# Gallus gallus PGP Glycerol-3-phosphate phosphatase

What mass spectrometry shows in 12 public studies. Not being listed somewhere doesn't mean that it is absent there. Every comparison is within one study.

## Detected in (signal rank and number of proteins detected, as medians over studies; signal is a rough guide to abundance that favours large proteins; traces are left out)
- breast muscle — #190 of 1300 (1 study)
- DT40 cells — #930 of 5100 (2 studies, 900 to 960)
- brain — #1200 of 6300 (1 study)
- DF-1 cells — #970 of 2800 (1 study)
- liver — #1300 of 5300 (1 study)
- DF-1 cells (Gallus gallus with Infectious bursal disease virus) — #1000 of 2900 (1 study)
- midbrain — #1500 of 5800 (1 study)
- upper beak epithelium — #930 of 1500 (1 study)
- egg tooth — #970 of 1400 (1 study)
- embryonic fibroblasts — #1400 of 2300 (1 study)
- bursa of Fabricius (Gallus gallus with Reticuloendotheliosis virus) — #3000 of 5600 (1 study)
- chondrogenic micromass culture — #3400 of 5900 (1 study)

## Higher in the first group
- chondrogenic micromass cultures from chicken embryonic limb bud chondroprogenitor cells | day 15 vs day 1 of chondrogenic culture | 3.4× (n=3)
- chondrogenic micromass cultures from chicken embryonic limb bud chondroprogenitor cells | day 6 vs day 1 of chondrogenic culture | 2.4× (n=3)

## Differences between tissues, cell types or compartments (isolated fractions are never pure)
- Gallus gallus embryo cells | migrasomes (collagen) vs cell body | 1.8× lower (n=3)
- Gallus gallus embryo cells | migrasomes (trypsin) vs cell body | 2× lower (n=2)